# WDR57 (U5 small nuclear ribonucleoprotein 40 kDa protein), Homo sapiens [A0MNP2]

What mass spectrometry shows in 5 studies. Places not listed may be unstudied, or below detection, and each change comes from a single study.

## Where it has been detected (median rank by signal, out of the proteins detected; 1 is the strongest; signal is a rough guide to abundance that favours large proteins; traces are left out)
- T2 cells — rank 1000 of 4700 (1 study)
- T24 cells — rank 1500 of 5700 (1 study)
- craniopharyngioma — rank 2100 of 5300 (1 study)
- coronary artery smooth muscle cells — rank 2300 of 4000 (1 study)

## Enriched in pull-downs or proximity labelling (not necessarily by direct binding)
- anti-FLAG (FLAG-TCF7L1) pull-down vs IgG control [chromatin immunoprecipitates from doxycycline-induced human H9-TCF7L1 embryonic stem cells]: 12-fold (n=3)